# Left ventricular myocardium in human aortic valve stenosis versus mitral valve regurgitation

Aortic valve stenosis imposes a pressure overload on the left ventricle and leads to concentric hypertrophy. Mitral valve regurgitation imposes a volume overload and leads to eccentric hypertrophy. Left ventricular biopsies were taken during valve replacement surgery from patients with each condition, and their proteomes were compared by label-free mass spectrometry.

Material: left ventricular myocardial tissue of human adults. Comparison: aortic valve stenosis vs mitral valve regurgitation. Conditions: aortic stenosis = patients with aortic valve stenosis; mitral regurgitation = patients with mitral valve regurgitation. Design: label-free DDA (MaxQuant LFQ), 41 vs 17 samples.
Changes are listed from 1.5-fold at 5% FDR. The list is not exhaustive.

Of 3916 proteins compared, 150 were higher and 94 lower in “aortic stenosis” than in “mitral regurgitation”.

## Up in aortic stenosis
Gene,Protein name,Fold change,Replicates agreeing
COMP,Cartilage oligomeric matrix protein,17-fold,30/36
HAPLN1,Hyaluronan and proteoglycan link protein 1,7.1-fold,38/40
PGR,Progesterone receptor,6.6-fold,25/29
FMOD,Fibromodulin,5.9-fold,32/40
TNC,Tenascin,5.3-fold,30/41
DNAJC30,"DnaJ homolog subfamily C member 30, mitochondrial",5.2-fold,26/26
SERPINE2,Glia-derived nexin,5-fold,35/39
PTPDC1,Protein tyrosine phosphatase domain-containing protein 1,4.7-fold,23/27
NBEA,Neurobeachin,4.2-fold,40/41
TAF9/TAF9B,Transcription initiation factor TFIID subunit 9,3.9-fold,22/22
LYZ,Lysozyme C,3.9-fold,35/41
ACE2,Angiotensin-converting enzyme 2,3.7-fold,31/34
RIOX1,Ribosomal oxygenase 1,3.4-fold,22/25
CCDC85C,Coiled-coil domain-containing protein 85C,3.2-fold,17/20
HAPLN3,Hyaluronan and proteoglycan link protein 3,3.1-fold,27/31
LTBP2,Latent-transforming growth factor beta-binding protein 2,3-fold,40/41
TGOLN2,Trans-Golgi network integral membrane protein 2,2.9-fold,22/24
C1orf198,Uncharacterized protein C1orf198,2.9-fold,19/21
SLC35F6,Solute carrier family 35 member F6,2.9-fold,21/26
MYCBP2,E3 ubiquitin-protein ligase MYCBP2,2.9-fold,22/25
COL3A1,Collagen alpha-1(III) chain,2.8-fold,40/41
SFN,14-3-3 protein sigma,2.7-fold,34/37
HERC2,E3 ubiquitin-protein ligase HERC2,2.7-fold,33/33
POSTN,Periostin,2.7-fold,36/41
CAPG,Macrophage-capping protein,2.7-fold,30/34
MXRA7,Matrix-remodeling-associated protein 7,2.6-fold,39/41
GLUL,Glutamine synthetase,2.6-fold,32/38
CMC4,Cx9C motif-containing protein 4,2.6-fold,34/39
YBX1,Y-box-binding protein 1,2.5-fold,39/41
PTMA,Prothymosin alpha,2.5-fold,39/41
OGDHL,"2-oxoglutarate dehydrogenase-like, mitochondrial",2.5-fold,33/36
OSBPL8,Oxysterol-binding protein-related protein 8,2.5-fold,24/30
STMN2,Stathmin-2,2.5-fold,38/38
COL5A3,Collagen alpha-3(V) chain,2.5-fold,32/35
CISD3,"CDGSH iron-sulfur domain-containing protein 3, mitochondrial",2.4-fold,31/37
COL4A6,Collagen alpha-6(IV) chain,2.4-fold,34/37
SCO2,"Protein SCO2 homolog, mitochondrial",2.4-fold,35/39
NRDC,Nardilysin,2.3-fold,21/22
TMTC3,Protein O-mannosyl-transferase TMTC3,2.3-fold,26/31
TSPO,Translocator protein,2.3-fold,40/41
THBS4,Thrombospondin-4,2.3-fold,39/41
ULK1,Serine/threonine-protein kinase ULK1,2.3-fold,21/21
MYDGF,Myeloid-derived growth factor,2.3-fold,27/29
FASTKD5,"FAST kinase domain-containing protein 5, mitochondrial",2.3-fold,18/21
CILP,Cartilage intermediate layer protein 1,2.2-fold,37/41
SLC25A10,Mitochondrial dicarboxylate carrier,2.2-fold,31/33
EFEMP2,EGF-containing fibulin-like extracellular matrix protein 2,2.2-fold,28/38
MARCKS,Myristoylated alanine-rich C-kinase substrate,2.2-fold,39/41
COL4A1,Collagen alpha-1(IV) chain,2.2-fold,38/41
COL2A1,Collagen alpha-1(II) chain,2.2-fold,38/40
MICOS10,MICOS complex subunit MIC10,2.2-fold,35/38
APOC2,Apolipoprotein C-II,2.1-fold,25/29
RPL28,Large ribosomal subunit protein eL28,2-fold,40/41
SEC61B,Protein transport protein Sec61 subunit beta,2-fold,39/41
SNCA,Alpha-synuclein,2-fold,34/40
TSTD1,Thiosulfate:glutathione sulfurtransferase,2-fold,37/38
DYNLL2,"Dynein light chain 2, cytoplasmic",2-fold,39/41
ZC3H6,Zinc finger CCCH domain-containing protein 6,2-fold,24/24
BCAP29,B-cell receptor-associated protein 29,2-fold,38/41
MYH13,Myosin-13,2-fold,35/41
ENSA,Alpha-endosulfine,2-fold,40/41
CLTA,Clathrin light chain A,2-fold,32/37
PDGFRB,Platelet-derived growth factor receptor beta,2-fold,39/41
CCDC50,Coiled-coil domain-containing protein 50,2-fold,34/40
RPS29,Small ribosomal subunit protein uS14,2-fold,26/30
SLFN5,Schlafen family member 5,2-fold,23/24
MGP,Matrix Gla protein,2-fold,33/40
DCTN6,Dynactin subunit 6,2-fold,20/22
FDX1,"Adrenodoxin, mitochondrial",2-fold,36/40
POLG,DNA polymerase subunit gamma-1,1.9-fold,35/39
LRRC17,Leucine-rich repeat-containing protein 17,1.9-fold,17/17
EIF4B,Eukaryotic translation initiation factor 4B,1.9-fold,35/41
MEMO1,Protein MEMO1,1.9-fold,35/37
CD5L,CD5 antigen-like,1.9-fold,12/14
FTH1,Ferritin heavy chain,1.9-fold,36/41
NNMT,Nicotinamide N-methyltransferase,1.9-fold,19/21
FAT1,Protocadherin Fat 1,1.9-fold,39/41
DYNC1I1,Cytoplasmic dynein 1 intermediate chain 1,1.9-fold,36/39
MFGE8,Lactadherin,1.9-fold,37/41
GNG12,Guanine nucleotide-binding protein G(I)/G(S)/G(O) subunit gamma-12,1.9-fold,38/41
VAT1L,Synaptic vesicle membrane protein VAT-1 homolog-like,1.9-fold,31/36
COL1A2,Collagen alpha-2(I) chain,1.9-fold,33/41
MYH7B,Myosin-7B,1.9-fold,33/39
BLVRB,Flavin reductase (NADPH),1.9-fold,40/41
VCAN,Versican core protein,1.8-fold,32/41
S100A11,Protein S100-A11,1.8-fold,38/41
S100A16,Protein S100-A16,1.8-fold,37/41
PSMD9,26S proteasome non-ATPase regulatory subunit 9,1.8-fold,37/41
ASMTL,Probable bifunctional dTTP/UTP pyrophosphatase/methyltransferase protein,1.8-fold,37/41
B2M,Beta-2-microglobulin,1.8-fold,36/41
DPT,Dermatopontin,1.7-fold,29/41
ATP5ME,"ATP synthase F(0) complex subunit e, mitochondrial",1.7-fold,37/41
MLF2,Myeloid leukemia factor 2,1.7-fold,33/39
TBCB,Tubulin-folding cofactor B,1.7-fold,38/41
CSRP3,Cysteine and glycine-rich protein 3,1.7-fold,36/41
SWAP70,Switch-associated protein 70,1.7-fold,33/38
DPP9,Dipeptidyl peptidase 9,1.7-fold,32/38
CMBL,Carboxymethylenebutenolidase homolog,1.7-fold,41/41
ROMO1,Reactive oxygen species modulator 1,1.7-fold,38/41
FDPS,Farnesyl pyrophosphate synthase,1.7-fold,35/40
EFHD2,EF-hand domain-containing protein D2,1.7-fold,36/40
MT-CO2,Cytochrome c oxidase subunit 2,1.7-fold,41/41
RTN1,Reticulon-1,1.7-fold,36/41
XIRP2,Xin actin-binding repeat-containing protein 2,1.7-fold,39/41
FHL1,Four and a half LIM domains protein 1,1.7-fold,35/41
RAB10,Ras-related protein Rab-10,1.7-fold,41/41
CD151,CD151 antigen,1.7-fold,36/41
ACYP2,Acylphosphatase-2,1.7-fold,41/41
ISCU,Iron-sulfur cluster assembly enzyme ISCU,1.6-fold,39/41
COX6B1,Cytochrome c oxidase subunit 6B1,1.6-fold,36/41
SRM,Spermidine synthase,1.6-fold,32/38
MFAP5,Microfibrillar-associated protein 5,1.6-fold,32/41
STBD1,Starch-binding domain-containing protein 1,1.6-fold,37/41
HSPA2,Heat shock-related 70 kDa protein 2,1.6-fold,37/41
XIRP1,Xin actin-binding repeat-containing protein 1,1.6-fold,39/41
GLRX5,"Glutaredoxin-related protein 5, mitochondrial",1.6-fold,38/41
ABHD14B,Putative protein-lysine deacylase ABHD14B,1.6-fold,37/41
CDS2,Phosphatidate cytidylyltransferase 2,1.6-fold,37/41
MAPRE2,Microtubule-associated protein RP/EB family member 2,1.6-fold,40/41
GYS1,"Glycogen [starch] synthase, muscle",1.6-fold,40/41
NEDD8-MDP1,Magnesium-dependent phosphatase 1,1.6-fold,40/41
CHCHD6,MICOS complex subunit MIC25,1.6-fold,39/41
NRAP,Nebulin-related-anchoring protein,1.6-fold,39/41
HSPB3,Heat shock protein beta-3,1.6-fold,38/41
TOMM5,Mitochondrial import receptor subunit TOM5 homolog,1.6-fold,25/32
RAB35,Ras-related protein Rab-35,1.6-fold,33/41
SLC25A5,ADP/ATP translocase 2,1.6-fold,38/41
UBE2H,Ubiquitin-conjugating enzyme E2 H,1.6-fold,34/39
SOD1,Superoxide dismutase [Cu-Zn],1.6-fold,40/41
CBR3,Carbonyl reductase [NADPH] 3,1.6-fold,29/35
EIF6,Eukaryotic translation initiation factor 6,1.5-fold,35/40
CHMP4B,Charged multivesicular body protein 4b,1.5-fold,37/41
RRAS2,Ras-related protein R-Ras2,1.5-fold,35/41
STMN1,Stathmin,1.5-fold,34/41
FLNC,Filamin-C,1.5-fold,39/41
PURB,Transcriptional regulator protein Pur-beta,1.5-fold,38/41
CLTB,Clathrin light chain B,1.5-fold,38/41
FAM3C,Protein FAM3C,1.5-fold,23/27
APOL2,Apolipoprotein L2,1.5-fold,33/40
LPCAT3,Lysophospholipid acyltransferase 5,1.5-fold,38/41
EHBP1L1,EH domain-binding protein 1-like protein 1,1.5-fold,30/36
EZR,Ezrin,1.5-fold,39/41
TES,Testin,1.5-fold,31/36
ACTN1,Alpha-actinin-1,1.5-fold,34/41
SLK,STE20-like serine/threonine-protein kinase,1.5-fold,33/41
COX6C,Cytochrome c oxidase subunit 6C,1.5-fold,38/41
IST1,IST1 homolog,1.5-fold,34/41
ADIRF,Adipogenesis regulatory factor,1.5-fold,30/41
LYPLA1,Acyl-protein thioesterase 1,1.5-fold,39/41
DCUN1D2,DCN1-like protein 2,1.5-fold,25/25

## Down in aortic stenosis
Gene,Name,Fold change,Replicates agreeing
ANKRD29,Ankyrin repeat domain-containing protein 29,16-fold,20/20
COL28A1,Collagen alpha-1(XXVIII) chain,7.2-fold,34/34
CPA3,Mast cell carboxypeptidase A,4-fold,40/41
PPP1R14B,Protein phosphatase 1 regulatory subunit 14B,3.6-fold,11/11
ART3,Ecto-ADP-ribosyltransferase 3,3.3-fold,34/35
MPO,Myeloperoxidase,3.1-fold,26/32
KATNB1,Katanin p80 WD40 repeat-containing subunit B1,2.8-fold,30/35
TPSAB1/TPSB2,Tryptase alpha/beta-1,2.7-fold,29/36
CARS2,"Probable cysteine--tRNA ligase, mitochondrial",2.4-fold,37/40
PLIN5,Perilipin-5,2.4-fold,32/33
CMA1,Chymase,2.3-fold,33/40
ABCA8,ABC-type organic anion transporter ABCA8,2.3-fold,37/41
NDRG3,Protein NDRG3,2.3-fold,28/29
CTSG,Cathepsin G,2.2-fold,22/30
LSM7,U6 snRNA-associated Sm-like protein LSm7,2.1-fold,13/14
PRPH,Peripherin,2.1-fold,30/34
CHCHD10,"Coiled-coil-helix-coiled-coil-helix domain-containing protein 10, mitochondrial",2.1-fold,31/37
SEPHS1,"Selenide, water dikinase 1",2-fold,33/36
CA4,Carbonic anhydrase 4,2-fold,36/41
PTDSS1,Phosphatidylserine synthase 1,2-fold,16/17
HECTD4,Probable E3 ubiquitin-protein ligase HECTD4,2-fold,37/41
PCBP4,Poly(rC)-binding protein 4,2-fold,22/25
PROCR,Endothelial protein C receptor,2-fold,18/22
GGH,Gamma-glutamyl hydrolase,1.9-fold,17/18
TSNAX,Translin-associated protein X,1.9-fold,29/36
AKAP8,A-kinase anchor protein 8,1.9-fold,15/16
NEGR1,Neuronal growth regulator 1,1.9-fold,22/23
PHGDH,D-3-phosphoglycerate dehydrogenase,1.9-fold,32/39
SCCPDH,Saccharopine dehydrogenase-like oxidoreductase,1.9-fold,37/41
MMRN2,Multimerin-2,1.9-fold,36/40
GLTP,Glycolipid transfer protein,1.8-fold,26/31
PGRMC1,Membrane-associated progesterone receptor component 1,1.8-fold,26/32
RILP,Rab-interacting lysosomal protein,1.8-fold,35/37
IQGAP2,Ras GTPase-activating-like protein IQGAP2,1.8-fold,30/35
IPO9,Importin-9,1.8-fold,33/39
HSPA12A,Heat shock 70 kDa protein 12A,1.8-fold,38/39
BTN3A3,Butyrophilin subfamily 3 member A3,1.8-fold,15/19
MYH6,Myosin-6,1.8-fold,38/41
AKAP1,"A-kinase anchor protein 1, mitochondrial",1.8-fold,35/40
GIMAP1,GTPase IMAP family member 1,1.8-fold,27/29
MGLL,Monoglyceride lipase,1.8-fold,32/41
PRPF8,Pre-mRNA-processing-splicing factor 8,1.8-fold,37/41
SNRNP200,U5 small nuclear ribonucleoprotein 200 kDa helicase,1.7-fold,31/38
HSPA12B,Heat shock 70 kDa protein 12B,1.7-fold,38/41
RETREG1,Reticulophagy regulator 1,1.7-fold,13/13
SGCE,Epsilon-sarcoglycan,1.7-fold,33/41
SCAMP1,Secretory carrier-associated membrane protein 1,1.7-fold,31/35
MYL4,Myosin light chain 4,1.7-fold,30/41
ANP32B,Acidic leucine-rich nuclear phosphoprotein 32 family member B,1.7-fold,30/34
TTC19,"Tetratricopeptide repeat protein 19, mitochondrial",1.7-fold,30/33
UBQLN1,Ubiquilin-1,1.7-fold,32/39
CARNS1,Carnosine synthase 1,1.7-fold,19/20
EXOC5,Exocyst complex component 5,1.7-fold,29/37
H2AZ1/H2AZ2,Histone H2A.Z,1.7-fold,30/41
FHOD3,FH1/FH2 domain-containing protein 3,1.7-fold,34/41
LRSAM1,E3 ubiquitin-protein ligase LRSAM1,1.7-fold,23/25
UBE4A,Ubiquitin conjugation factor E4 A,1.7-fold,31/31
MRPL9,Large ribosomal subunit protein bL9m,1.7-fold,35/39
RANBP6,Ran-binding protein 6,1.6-fold,23/25
BCAS2,Pre-mRNA-splicing factor SPF27,1.6-fold,19/21
BCO2,"Carotenoid-cleaving dioxygenase, mitochondrial",1.6-fold,32/40
SEC61G,Protein transport protein Sec61 subunit gamma,1.6-fold,26/27
HLA-DRB1,"HLA class II histocompatibility antigen, DRB1 beta chain",1.6-fold,30/37
RPS27,Small ribosomal subunit protein eS27,1.6-fold,30/38
GPX3,Glutathione peroxidase 3,1.6-fold,40/41
BIN1,Myc box-dependent-interacting protein 1,1.6-fold,27/30
COQ10B,"Coenzyme Q-binding protein COQ10 homolog B, mitochondrial",1.6-fold,36/41
PSMD14,26S proteasome non-ATPase regulatory subunit 14,1.6-fold,33/41
MRPS5,Small ribosomal subunit protein uS5m,1.6-fold,33/41
NCSTN,Nicastrin,1.6-fold,24/28
ACSS3,"Acyl-CoA synthetase short-chain family member 3, mitochondrial",1.6-fold,36/41
SERPING1,Plasma protease C1 inhibitor,1.6-fold,31/41
EPS15,Epidermal growth factor receptor substrate 15,1.6-fold,29/33
MFN1,Mitofusin-1,1.6-fold,38/41
CDK4,Cyclin-dependent kinase 4,1.6-fold,23/26
UBR3,E3 ubiquitin-protein ligase UBR3,1.6-fold,25/30
RPS24,Small ribosomal subunit protein eS24,1.6-fold,37/40
STEAP4,Metalloreductase STEAP4,1.6-fold,33/39
CD93,Complement component C1q receptor,1.6-fold,26/32
MMS19,MMS19 nucleotide excision repair protein homolog,1.6-fold,26/31
PRCP,Lysosomal Pro-X carboxypeptidase,1.6-fold,28/32
MTIF3,"Translation initiation factor IF-3, mitochondrial",1.5-fold,33/39
GLS,"Glutaminase kidney isoform, mitochondrial",1.5-fold,40/40
DST,Dystonin,1.5-fold,32/41
UBA6,Ubiquitin-like modifier-activating enzyme 6,1.5-fold,36/41
GCN1,Stalled ribosome sensor GCN1,1.5-fold,35/40
EXOG,"Nuclease EXOG, mitochondrial",1.5-fold,38/41
MRPS17,Small ribosomal subunit protein uS17m,1.5-fold,22/29
RPS25,Small ribosomal subunit protein eS25,1.5-fold,41/41
COX19,Cytochrome c oxidase assembly protein COX19,1.5-fold,23/27
RMDN3,Regulator of microtubule dynamics protein 3,1.5-fold,25/27
UBA2,SUMO-activating enzyme subunit 2,1.5-fold,33/39
PLGRKT,Plasminogen receptor (KT),1.5-fold,38/41
FLNB,Filamin-B,1.5-fold,40/41

The proteins higher in aortic stenosis are dominated by extracellular matrix and fibrosis markers: COMP, fibromodulin, tenascin-C, periostin, collagen III, CILP, LTBP2 and the hyaluronan link proteins. This pattern fits the greater fibrosis expected under pressure overload. Mast-cell proteases (CPA3, tryptase, chymase and cathepsin G) are lower in stenosis, which more likely reflects differences in the cells present in the tissue than changes within cardiomyocytes; the two patient groups also differ in their proportion of women and men.